VIT_18s0122g01320, Catalase, Vitis vinifera

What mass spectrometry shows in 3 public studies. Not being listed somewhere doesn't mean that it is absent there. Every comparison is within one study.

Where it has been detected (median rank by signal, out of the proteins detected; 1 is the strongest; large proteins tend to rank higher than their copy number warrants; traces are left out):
  leaf	rank 78 of 2900 (1 study)
  leaf (Vitis vinifera with Grapevine red blotch virus)	rank 82 of 3000 (1 study)
  young leaf (Vitis vinifera with Grapevine red blotch virus)	rank 89 of 2400 (1 study)
  young leaf	rank 91 of 2400 (1 study)
  berry skin	rank 260 of 1000 (1 study)
  berry skin (Vitis vinifera with Vitis labrusca)	rank 270 of 820 (1 study)
  berry skin (Vitis vinifera with Vitis berlandieri with Vitis riparia)	rank 370 of 1000 (1 study)
  berry mesocarp	rank 460 of 1400 (1 study)
  leaf petiole (Vitis vinifera with Grapevine red blotch virus)	rank 1000 of 4000 (1 study)
  leaf petiole	rank 1400 of 3900 (1 study)

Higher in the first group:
  berry mesocarp of Niagara Rosada grapevine | post-veraison vs veraison | 1.7x (n=3)

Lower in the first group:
  berry mesocarp of Niagara Rosada grapevine | veraison vs pre-veraison | 2x (n=3)